## Cytidine monophosphate-N-acetylneuraminic acid hydroxylase (Cmah) in Mus musculus

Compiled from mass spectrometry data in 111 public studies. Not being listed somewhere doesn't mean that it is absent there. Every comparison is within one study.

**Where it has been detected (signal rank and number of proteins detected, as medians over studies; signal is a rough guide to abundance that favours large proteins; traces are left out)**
- CD8+ T cells — rank 1800 of 6600 (5 studies, 1300 to 4200)
- spleen T cells — rank 1300 of 3300 (1 study)
- liver — rank 1800 of 5200 (68 studies, middle half 1400 to 2100)
- naive CD8+ T cells — rank 1800 of 4700 (2 studies, 1800 to 1900)
- peritoneal macrophages — rank 2600 of 6800 (1 study)
- naive CD4+ T cells — rank 2100 of 4200 (2 studies, 1500 to 2600)
- hepatocytes — rank 2900 of 7600 (3 studies, 1200 to 4200)
- blood myeloid cells — rank 2600 of 6000 (1 study)
- spleen B cells — rank 2700 of 5900 (2 studies, 2300 to 3100)
- spleen — rank 3200 of 8300 (5 studies, 2300 to 6000)
- activated B cells — rank 3300 of 7800 (2 studies, 2400 to 4200)
- B cells — rank 3100 of 6800 (2 studies, 2500 to 3800)
- primary hepatocytes — rank 2700 of 4900 (2 studies, 2200 to 3200)
- activated CD4+ T cells — rank 2800 of 4600 (2 studies, 2600 to 2900)
- CD4+ T cells — rank 3600 of 7100 (5 studies, 3200 to 3700)
- bone marrow — rank 3700 of 7600 (2 studies, 3500 to 4000)
- T cells — rank 3100 of 5100 (2 studies, 1900 to 4300)
- pericytes — rank 3200 of 5000 (1 study)
- activated splenocytes — rank 3300 of 5000 (1 study)
- kidney — rank 3800 of 6600 (9 studies, middle half 3300 to 3900)
- brain — rank 4800 of 11000 (1 study)
- peritoneal exudate cells — rank 3300 of 4700 (1 study)
- thymus — rank 4300 of 7900 (2 studies, 3600 to 4900)
- kidney tubules — rank 3900 of 6600 (1 study)
- lymph node T cells — rank 4400 of 7000 (1 study)
- subcutaneous white adipose tissue — rank 4700 of 6900 (2 studies, 3900 to 5500)
- glomeruli — rank 6400 of 9700 (1 study)
- kidney glomerulus — rank 6100 of 8800 (1 study)

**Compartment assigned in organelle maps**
- cytoplasm — liver

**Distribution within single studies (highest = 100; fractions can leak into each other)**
- liver 100, kidney 19, brain 13
- liver 100, kidney 36, brain 16
- liver 100, spleen 63, bone marrow 56, kidney 55, down to stomach 28

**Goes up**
- MYCi361 vs untreated, both activated — primary B cells from mouse lymph nodes — 1.8× (n=3)
- TLR9 ligand added vs none, in wild-type B cells stimulated with anti-IgM and anti-CD40 — splenic CD23+ B cells from mice, purified and stimulated in vitro — 1.9× (n=4)
- TLR9 ligand added vs none, in Rock1 knockout B cells stimulated with anti-IgM and anti-CD40 — splenic CD23+ B cells from mice, purified and stimulated in vitro — 2× (n=4)
- 4 weeks vs 1 week of age — kidney of C57BL/6J mice — 2.3× (n=10)
- NPLC0393 vs no NPLC0393, both with CCl4 — liver of male C57BL/6 mice — 1.4× (n=3)
- 4 weeks vs 1 week of age — liver of C57BL/6J mice — 2.8× (n=10)
- p62 S351A knock-in vs p62 wild type, both with hepatocyte Atg7 knockout — cytoplasmic fraction of livers from 3-month-old C57BL/6 mice — 5×
- p62 T352A knock-in vs p62 wild type, both with hepatocyte Atg7 knockout — cytoplasmic fraction of livers from 3-month-old C57BL/6 mice — 4.9×
- 4 weeks vs 1 week of age — spleen of C57BL/6J mice — 2.7× (n=10)
- Pax6+/- mutant vs Pax6+/+ control, basal tears — tears of adult female mice — 2× (n=5)

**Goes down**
- LPS + IL-4 stimulation vs naive — primary B cells from mouse lymph nodes, activated in culture — 8.4× (n=3)
- activated vs naive — primary B cells from mouse lymph nodes — 3.2× (n=3)
- LPS and IL-4 (24 h) vs naive — CD19+ B cells sorted from lymph nodes of adult C57BL/6 mice — 2.9× (n=3)
- anti-CD40 (40 h) vs naive — B cells purified from lymph nodes of adult C57BL/6 mice — 2× (n=3)
- anti-CD40 + IL-4 (40 h) vs naive — B cells purified from lymph nodes of adult C57BL/6 mice — 8.7× (n=3)
- anti-IgM (40 h) vs naive — B cells purified from lymph nodes of adult C57BL/6 mice — 6.5× (n=3)
- anti-IgM + anti-CD40 (40 h) vs naive — B cells purified from lymph nodes of adult C57BL/6 mice — 9.8× (n=3); this study has 2 more such comparisons
- CD3/CD28 activation for 24 h vs non-stimulated, empty vector — primary CD4+ T cells from mice transduced with an empty vector — 2.4× (n=4)
- CD3/CD28 activation for 48 h vs non-stimulated, empty vector — primary CD4+ T cells from mice transduced with an empty vector — 4.7× (n=4)
- Dot1l knockout vs wild type — mouse CD8 T cells activated and expanded in culture for 8 days — 2.2× (n=4)
- CD3/CD28 stimulation for 48 h vs not stimulated, Foxk1 knockout — CD8+ T cells from wild-type mice — 3.6× (n=4)
- high-fat diet-induced obesity vs chow-fed control — inguinal white adipose tissue of adult male C57BL/6J mice — 2.7× (n=5)
- hepatocyte-specific HyD-LIR-Venus expression (Alb-Cre) vs HyD-LIR flox/flox control without Cre — livers of 5-week-old HyD-LIR flox/flox mice — 3×
- Apc/Smad4 intestinal cancer cachexia vs wild-type littermates, females — liver of C57BL/6N-background mice — 1.5× (n=2)
- Apc/Smad4 intestinal cancer cachexia vs wild-type littermates, males — liver of C57BL/6N-background mice — 1.6× (n=2)
- SEKI melanoma xenograft cachexia vs tumour-free controls, females — liver of BALB/c nude mice — 1.3× (n=2)
- SEKI melanoma xenograft cachexia vs tumour-free controls, males — liver of BALB/c nude mice — 1.4× (n=2)
- CGI-58 ASO vs control ASO, both on CDAHFD — liver of mice fed a choline-deficient, L-amino acid-defined, high-fat diet — 1.6× (n=6)
- CCl4 vs olive oil control — liver of male C57BL/6 mice — 1.5× (n=3)
- hepatocyte Tsc1 knockout vs wild type — livers of adult female mice after 24 h fasting — 1.4× (n=4)
- hepatocyte Tsc1 knockout with RagA GTP vs wild type — livers of adult female mice after 24 h fasting — 2.9× (n=4)
- liver-specific Lonp1 knockout vs wild type — liver of mice — 19× (n=3)
- hepatocyte-specific Atg7 knockout vs control — cytoplasmic fraction of livers from 3-month-old C57BL/6 mice — 5.9×
- long-acting glucagon analogue vs vehicle, chow diet — liver of mice — 3.1× (n=4)
- corneal abrasion (18 h) vs basal, in Pax6+/- mutant mice — tears of adult female mice — 1.9× (n=5)

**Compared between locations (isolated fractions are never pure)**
- kidney vs brain — Mus musculus — 2.2× higher (n=2)
- liver vs brain — Mus musculus — 7.8× higher (n=2)
- liver vs brain — Mus musculus — 6.3× higher (n=2)
- pDC vs cDC1 — Mus musculus — 8.5× higher (n=4)
- pDC vs cDC2 — Mus musculus — 5.4× higher (n=4)